Title: Caenorhabditis elegans asps-1 TUG ubiquitin-like domain-containing protein [Q17425]

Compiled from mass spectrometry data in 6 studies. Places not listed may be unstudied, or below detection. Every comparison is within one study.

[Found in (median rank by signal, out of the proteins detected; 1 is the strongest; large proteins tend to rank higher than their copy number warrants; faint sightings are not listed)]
- whole animal [rank 2300 of 5000 (3 studies, 2300 to 2900)]
- whole organism [rank 2800 of 4400 (2 studies, 2400 to 3200)]

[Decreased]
- insoluble protein aggregates from Caenorhabditis elegans; day 6 vs day 0, wild type: 1.5× (n=3)